Callose synthase 3 (CALS3) in Arabidopsis thaliana [Q9LXT9]

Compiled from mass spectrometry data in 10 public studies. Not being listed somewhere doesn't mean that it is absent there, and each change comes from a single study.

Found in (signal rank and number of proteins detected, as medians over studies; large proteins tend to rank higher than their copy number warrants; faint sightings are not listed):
root — #3100 of 7600 (3 studies, 2900 to 4200)
cultured cells — #2200 of 3500 (1 study)
cell suspension culture — #2900 of 4800 (1 study)
whole plant — #6100 of 10000 (1 study)
seed — #5400 of 7800 (1 study)

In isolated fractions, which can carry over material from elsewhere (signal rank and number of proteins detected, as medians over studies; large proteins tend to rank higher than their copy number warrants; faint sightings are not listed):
inflorescence, nuclei-enriched extract — #480 of 3200 (1 study)
root, plasma membrane — #870 of 4800 (1 study)
cultured cells, clathrin-coated vesicles — #980 of 3400 (1 study)